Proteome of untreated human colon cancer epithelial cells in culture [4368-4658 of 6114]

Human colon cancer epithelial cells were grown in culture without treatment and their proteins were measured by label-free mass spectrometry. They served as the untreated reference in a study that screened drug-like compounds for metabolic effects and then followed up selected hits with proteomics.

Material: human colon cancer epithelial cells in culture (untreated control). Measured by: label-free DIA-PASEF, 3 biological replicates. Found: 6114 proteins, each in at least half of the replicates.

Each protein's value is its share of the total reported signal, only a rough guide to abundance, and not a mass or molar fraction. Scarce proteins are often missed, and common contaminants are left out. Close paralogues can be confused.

rank	gene	name	abundance (ppm)
4368	SOS1	Son of sevenless homolog 1	22
4369	DDHD1	Phospholipase DDHD1	22
4370	DIS3L	DIS3-like exonuclease 1	22
4371	CDCA8	Borealin	22
4372	RMND1	Required for meiotic nuclear division protein 1 homolog	21
4373	RBM45	RNA-binding protein 45	21
4374	NEDD1	Protein NEDD1	21
4375	WDR7	WD repeat-containing protein 7	21
4376	NFIL3	Nuclear factor interleukin-3-regulated protein	21
4377	RAD9A	Cell cycle checkpoint control protein RAD9A	21
4378	DGLUCY	D-glutamate cyclase, mitochondrial	21
4379	LENG8	Leukocyte receptor cluster member 8	21
4380	TAF6L	TAF6-like RNA polymerase II p300/CBP-associated factor-associated factor 65 kDa subunit 6L	21
4381	NDE1	Nuclear distribution protein nudE homolog 1	21
4382	PPP2R5C	Serine/threonine-protein phosphatase 2A 56 kDa regulatory subunit gamma isoform	21
4383	FBXL12	F-box/LRR-repeat protein 12	21
4384	EPHX2	Bifunctional epoxide hydrolase 2	21
4385	MTARC1	Mitochondrial amidoxime-reducing component 1	21
4386	DIAPH3	Protein diaphanous homolog 3	21
4387	CENPC	Centromere protein C	21
4388	ARID2	AT-rich interactive domain-containing protein 2	21
4389	ERCC2	General transcription and DNA repair factor IIH helicase subunit XPD	21
4390	ODR4	Protein odr-4 homolog	21
4391	TRAPPC12	Trafficking protein particle complex subunit 12	21
4392	TBC1D10B	TBC1 domain family member 10B	21
4393	RHOF	Rho-related GTP-binding protein RhoF	21
4394	FBXO30	F-box only protein 30	21
4395	OCRL	Inositol polyphosphate 5-phosphatase OCRL	21
4396	HIP1	Huntingtin-interacting protein 1	21
4397	TADA1	Transcriptional adapter 1	21
4398	MPDU1	Mannose-P-dolichol utilization defect 1 protein	21
4399	EHMT2	Histone-lysine N-methyltransferase EHMT2	21
4400	ZMYM4	Zinc finger MYM-type protein 4	21
4401	JMJD1C	Probable JmjC domain-containing histone demethylation protein 2C	21
4402	TRIP11	Thyroid receptor-interacting protein 11	21
4403	EEF1AKMT2	EEF1A lysine methyltransferase 2	21
4404	OXR1	Oxidation resistance protein 1	21
4405	GFER	FAD-linked sulfhydryl oxidase ALR	21
4406	AFG2B	ATPase family gene 2 protein homolog B	21
4407	MTFMT	Methionyl-tRNA formyltransferase, mitochondrial	21
4408	NXT1	NTF2-related export protein 1	21
4409	NAA35	N-alpha-acetyltransferase 35, NatC auxiliary subunit	21
4410	AKTIP	AKT-interacting protein	21
4411	RAF1	RAF proto-oncogene serine/threonine-protein kinase	21
4412	FOXC1	Forkhead box protein C1	21
4413	USP24	Ubiquitin carboxyl-terminal hydrolase 24	21
4414	BRAP	BRCA1-associated protein	21
4415	CCDC9	Coiled-coil domain-containing protein 9	21
4416	COQ5	2-methoxy-6-polyprenyl-1,4-benzoquinol methylase, mitochondrial	21
4417	MCCC1	Methylcrotonoyl-CoA carboxylase subunit alpha, mitochondrial	21
4418	CENPF	Centromere protein F	21
4419	SAMD4B	Protein Smaug homolog 2	21
4420	ADAM10	Disintegrin and metalloproteinase domain-containing protein 10	21
4421	NUDT14	Uridine diphosphate glucose pyrophosphatase NUDT14	21
4422	TAOK2	Serine/threonine-protein kinase TAO2	21
4423	POLG	DNA polymerase subunit gamma-1	21
4424	ZFP36L2	mRNA decay activator protein ZFP36L2	21
4425	DVL2	Segment polarity protein dishevelled homolog DVL-2	21
4426	TACC2	Transforming acidic coiled-coil-containing protein 2	21
4427	NOCT	Nocturnin	21
4428	NAGA	Alpha-N-acetylgalactosaminidase	21
4429	NUP210	Nuclear pore membrane glycoprotein 210	21
4430	RNF138	E3 ubiquitin-protein ligase RNF138	21
4431	HID1	Protein HID1	21
4432	AIRIM	AFG2-interacting ribosome maturation factor	21
4433	HOXB8	Homeobox protein Hox-B8	21
4434	MED15	Mediator of RNA polymerase II transcription subunit 15	21
4435	HMMR	Hyaluronan mediated motility receptor	21
4436	ARHGEF5	Rho guanine nucleotide exchange factor 5	21
4437	CLOCK	Circadian locomoter output cycles protein kaput	21
4438	PAPOLG	Poly(A) polymerase gamma	21
4439	TAB2	TGF-beta-activated kinase 1 and MAP3K7-binding protein 2	21
4440	TXNRD2	Thioredoxin reductase 2, mitochondrial	21
4441	P3H3	Prolyl 3-hydroxylase 3	21
4442	SLU7	Pre-mRNA-splicing factor SLU7	21
4443	MYO5B	Unconventional myosin-Vb	21
4444	RNF25	E3 ubiquitin-protein ligase RNF25	21
4445	SEL1L	Protein sel-1 homolog 1	21
4446	METTL8	tRNA N(3)-cytidine methyltransferase METTL8, mitochondrial	21
4447	TIAM1	Rho guanine nucleotide exchange factor TIAM1	21
4448	INTS14	Integrator complex subunit 14	21
4449	PPP2R5A	Serine/threonine-protein phosphatase 2A 56 kDa regulatory subunit alpha isoform	21
4450	SMG1	Serine/threonine-protein kinase SMG1	21
4451	FOXO3	Forkhead box protein O3	21
4452	LRIF1	Ligand-dependent nuclear receptor-interacting factor 1	21
4453	MELTF	Melanotransferrin	21
4454	ADPGK	ADP-dependent glucokinase	21
4455	AP1G2	AP-1 complex subunit gamma-like 2	21
4456	TJAP1	Tight junction-associated protein 1	20
4457	TIPIN	TIMELESS-interacting protein	20
4458	RSBN1L	Lysine-specific demethylase RSBN1L	20
4459	VPS72	Vacuolar protein sorting-associated protein 72 homolog	20
4460	TRMU	Mitochondrial tRNA-specific 2-thiouridylase 1	20
4461	TRIM56	E3 ubiquitin-protein ligase TRIM56	20
4462	VPS13C	Intermembrane lipid transfer protein VPS13C	20
4463	FAM118B	Protein FAM118B	20
4464	MED8	Mediator of RNA polymerase II transcription subunit 8	20
4465	CXXC1	CXXC-type zinc finger protein 1	20
4466	GOLIM4	Golgi integral membrane protein 4	20
4467	BORCS7	BLOC-1-related complex subunit 7	20
4468	CCDC90B	Coiled-coil domain-containing protein 90B, mitochondrial	20
4469	PANK3	Pantothenate kinase 3	20
4470	TRADD	Tumor necrosis factor receptor type 1-associated DEATH domain protein	20
4471	CCDC97	Coiled-coil domain-containing protein 97	20
4472	ZNF346	Zinc finger protein 346	20
4473	TANC1	Protein TANC1	20
4474	DNTTIP1	Deoxynucleotidyltransferase terminal-interacting protein 1	20
4475	TMEM131	Transmembrane protein 131	20
4476	MAP7D3	MAP7 domain-containing protein 3	20
4477	GPN3	GPN-loop GTPase 3	20
4478	FNBP4	Formin-binding protein 4	20
4479	FANCG	Fanconi anemia group G protein	20
4480	RELCH	RAB11-binding protein RELCH	20
4481	MED29	Mediator of RNA polymerase II transcription subunit 29	20
4482	SQLE	Squalene monooxygenase	20
4483	TDRD3	Tudor domain-containing protein 3	20
4484	INO80E	INO80 complex subunit E	20
4485	RAD51	DNA repair protein RAD51 homolog 1	20
4486	RABEPK	Rab9 effector protein with kelch motifs	20
4487	COMMD9	COMM domain-containing protein 9	20
4488	DCAF11	DDB1- and CUL4-associated factor 11	20
4489	MTX3	Metaxin-3	20
4490	PDZD11	PDZ domain-containing protein 11	20
4491	CENPB	Major centromere autoantigen B	20
4492	RHPN2	Rhophilin-2	20
4493	ZNF462	Zinc finger protein 462	20
4494	AKAP11	A-kinase anchor protein 11	20
4495	RBM38	RNA-binding protein 38	20
4496	RXRB	Retinoic acid receptor RXR-beta	20
4497	PDPK1	3-phosphoinositide-dependent protein kinase 1	20
4498	CTSC	Dipeptidyl peptidase 1	20
4499	OSBPL10	Oxysterol-binding protein-related protein 10	20
4500	MEAK7	MTOR-associated protein MEAK7	20
4501	SLMAP	Sarcolemmal membrane-associated protein	20
4502	IFT74	Intraflagellar transport protein 74 homolog	20
4503	REPS1	RalBP1-associated Eps domain-containing protein 1	20
4504	NARS2	Asparaginyl-tRNA synthetase	20
4505	TDP2	Tyrosyl-DNA phosphodiesterase 2	20
4506	PNKP	Bifunctional polynucleotide phosphatase/kinase	20
4507	RAD51AP1	RAD51-associated protein 1	20
4508	ERCC3	General transcription and DNA repair factor IIH helicase/translocase subunit XPB	20
4509	EEIG2	EEIG family member 2	20
4510	RALBP1	RalA-binding protein 1	20
4511	LIPA	Lysosomal acid lipase/cholesteryl ester hydrolase	20
4512	SSNA1	Microtubule nucleation factor SSNA1	20
4513	E2F3	Transcription factor E2F3	20
4514	MED24	Mediator of RNA polymerase II transcription subunit 24	20
4515	PIGK	GPI-anchor transamidase	20
4516	GON7	EKC/KEOPS complex subunit GON7	20
4517	ECT2	Protein ECT2	20
4518	ZKSCAN1	Zinc finger protein with KRAB and SCAN domains 1	20
4519	FBXO21	F-box only protein 21	20
4520	SNRNP48	U11/U12 small nuclear ribonucleoprotein 48 kDa protein	20
4521	MSI1	RNA-binding protein Musashi homolog 1	20
4522	STX6	Syntaxin-6	20
4523	FNBP1	Formin-binding protein 1	20
4524	DOCK5	Dedicator of cytokinesis protein 5	20
4525	C2orf69	Mitochondrial protein C2orf69	20
4526	PARP14	Protein mono-ADP-ribosyltransferase PARP14	20
4527	CD109	CD109 antigen	20
4528	STK38L	Serine/threonine-protein kinase 38-like	20
4529	ZNF24	Zinc finger protein 24	20
4530	STBD1	Starch-binding domain-containing protein 1	20
4531	CHD1L	Chromodomain-helicase-DNA-binding protein 1-like	20
4532	BBX	HMG box transcription factor BBX	20
4533	SMAP2	Stromal membrane-associated protein 2	20
4534	CASP2	Caspase-2	20
4535	RNASEH2B	Ribonuclease H2 subunit B	20
4536	AAMDC	Mth938 domain-containing protein	20
4537	EXOC1	Exocyst complex component 1	20
4538	MAPRE3	Microtubule-associated protein RP/EB family member 3	20
4539	WDR4	tRNA (guanine-N(7)-)-methyltransferase non-catalytic subunit WDR4	20
4540	DNAAF10	Dynein axonemal assembly factor 10	20
4541	EXOC2	Exocyst complex component 2	20
4542	RAB38	Ras-related protein Rab-38	20
4543	NKTR	NK-tumor recognition protein	20
4544	TTF1	Transcription termination factor 1	20
4545	TRIT1	tRNA dimethylallyltransferase	20
4546	TAF5	Transcription initiation factor TFIID subunit 5	20
4547	AIDA	Axin interactor, dorsalization-associated protein	20
4548	ACTR5	Actin-related protein 5	20
4549	ELMO2	Engulfment and cell motility protein 2	20
4550	SETDB1	Histone-lysine N-methyltransferase SETDB1	19
4551	EXOC6B	Exocyst complex component 6B	19
4552	COG6	Conserved oligomeric Golgi complex subunit 6	19
4553	GDF15	Growth/differentiation factor 15	19
4554	AMMECR1L	AMMECR1-like protein	19
4555	TMEM205	Transmembrane protein 205	19
4556	CD99	CD99 antigen	19
4557	EPB41L5	Band 4.1-like protein 5	19
4558	NDEL1	Nuclear distribution protein nudE-like 1	19
4559	GDPGP1	GDP-D-glucose phosphorylase 1	19
4560	USF2	Upstream stimulatory factor 2	19
4561	DEF6	Differentially expressed in FDCP 6 homolog	19
4562	ZC3H7A	Zinc finger CCCH domain-containing protein 7A	19
4563	SYNRG	Synergin gamma	19
4564	FOSL2	Fos-related antigen 2	19
4565	ZNF277	Zinc finger protein 277	19
4566	NEK7	Serine/threonine-protein kinase Nek7	19
4567	KLF13	Krueppel-like factor 13	19
4568	NSMCE4A	Non-structural maintenance of chromosomes element 4 homolog A	19
4569	ACOT8	Acyl-coenzyme A thioesterase 8	19
4570	TATDN3	Deoxyribonuclease TATDN3	19
4571	TAF6	Transcription initiation factor TFIID subunit 6	19
4572	ARMH3	Armadillo-like helical domain-containing protein 3	19
4573	IBTK	Inhibitor of Bruton tyrosine kinase	19
4574	TBC1D10A	TBC1 domain family member 10A	19
4575	PDCL	Phosducin-like protein	19
4576	SYNJ2BP	Synaptojanin-2-binding protein	19
4577	NFIA	Nuclear factor 1 A-type	19
4578	NCOR2	Nuclear receptor corepressor 2	19
4579	PTGR3	Prostaglandin reductase 3	19
4580	ACAD10	Acyl-CoA dehydrogenase family member 10	19
4581	EXD2	Exonuclease 3'-5' domain-containing protein 2	19
4582	APOOL	MICOS complex subunit MIC27	19
4583	MEN1	Menin	19
4584	COG1	Conserved oligomeric Golgi complex subunit 1	19
4585	PAFAH2	Platelet-activating factor acetylhydrolase 2, cytoplasmic	19
4586	C1orf122	Uncharacterized protein C1orf122	19
4587	ZHX1	Zinc fingers and homeoboxes protein 1	19
4588	TRMT13	tRNA:m(4)X modification enzyme TRM13 homolog	19
4589	MYSM1	Deubiquitinase MYSM1	19
4590	TEFM	Transcription elongation factor, mitochondrial	19
4591	SERPINB8	Serpin B8	19
4592	DHX34	Probable ATP-dependent RNA helicase DHX34	19
4593	COL6A1	Collagen alpha-1(VI) chain	19
4594	CBX4	E3 SUMO-protein ligase CBX4	19
4595	LPCAT1	Lysophosphatidylcholine acyltransferase 1	19
4596	SMG5	Nonsense-mediated mRNA decay factor SMG5	19
4597	PHACTR4	Phosphatase and actin regulator 4	19
4598	USP42	Ubiquitin carboxyl-terminal hydrolase 42	19
4599	RASA1	Ras GTPase-activating protein 1	19
4600	CDKN2AIP	CDKN2A-interacting protein	19
4601	BECN1	Beclin-1	19
4602	NEIL2	Endonuclease 8-like 2	19
4603	METTL21A	Protein N-lysine methyltransferase METTL21A	19
4604	DERL1	Derlin-1	19
4605	TRAF2	TNF receptor-associated factor 2	19
4606	NPTN	Neuroplastin	19
4607	HAUS8	HAUS augmin-like complex subunit 8	19
4608	HEATR6	HEAT repeat-containing protein 6	19
4609	TRIM65	E3 ubiquitin-protein ligase TRIM65	19
4610	CLPTM1L	Lipid scramblase CLPTM1L	19
4611	CIZ1	Cip1-interacting zinc finger protein	19
4612	SGSH	N-sulphoglucosamine sulphohydrolase	19
4613	FKBP7	Peptidyl-prolyl cis-trans isomerase FKBP7	19
4614	RLIM	E3 ubiquitin-protein ligase RLIM	19
4615	CYB5R2	NADH-cytochrome b5 reductase 2	19
4616	BRMS1L	Breast cancer metastasis-suppressor 1-like protein	19
4617	ABR	Active breakpoint cluster region-related protein	19
4618	MED17	Mediator of RNA polymerase II transcription subunit 17	19
4619	ERGIC1	Endoplasmic reticulum-Golgi intermediate compartment protein 1	19
4620	PREB	Guanine nucleotide-exchange factor SEC12	19
4621	BLOC1S3	Biogenesis of lysosome-related organelles complex 1 subunit 3	19
4622	SNX18	Sorting nexin-18	19
4623	WWP2	NEDD4-like E3 ubiquitin-protein ligase WWP2	19
4624	ORC1	Origin recognition complex subunit 1	19
4625	UEVLD	Ubiquitin-conjugating enzyme E2 variant 3	18
4626	FZD6	Frizzled-6	18
4627	IRS1	Insulin receptor substrate 1	18
4628	NHSL3	NHS-like protein 3	18
4629	CHPF	Chondroitin sulfate synthase 2	18
4630	DDX55	ATP-dependent RNA helicase DDX55	18
4631	ARHGAP8	Rho GTPase-activating protein 8	18
4632	NCEH1	Neutral cholesterol ester hydrolase 1	18
4633	MIF4GD	MIF4G domain-containing protein	18
4634	TNIP1	TNFAIP3-interacting protein 1	18
4635	GEMIN8	Gem-associated protein 8	18
4636	CDC42EP1	Cdc42 effector protein 1	18
4637	AEBP2	Zinc finger protein AEBP2	18
4638	GABARAP	Gamma-aminobutyric acid receptor-associated protein	18
4639	DEGS1	Sphingolipid delta(4)-desaturase DES1	18
4640	WASL	Actin nucleation-promoting factor WASL	18
4641	RIC8A	Chaperone Ric-8A	18
4642	SIPA1	Signal-induced proliferation-associated protein 1	18
4643	UXS1	UDP-glucuronic acid decarboxylase 1	18
4644	AHCYL2	Adenosylhomocysteinase 3	18
4645	ARHGAP10	Rho GTPase-activating protein 10	18
4646	HAUS4	HAUS augmin-like complex subunit 4	18
4647	MSRA	Mitochondrial peptide methionine sulfoxide reductase	18
4648	TBC1D13	TBC1 domain family member 13	18
4649	VPS52	Vacuolar protein sorting-associated protein 52 homolog	18
4650	RLF	Zinc finger protein Rlf	18
4651	RAB8B	Ras-related protein Rab-8B	18
4652	TBC1D5	TBC1 domain family member 5	18
4653	RIOX1	Ribosomal oxygenase 1	18
4654	ZFAND3	AN1-type zinc finger protein 3	18
4655	PATJ	InaD-like protein	18
4656	LGALS8	Galectin-8	18
4657	RGL3	Ral guanine nucleotide dissociation stimulator-like 3	18
4658	WEE1	Wee1-like protein kinase	18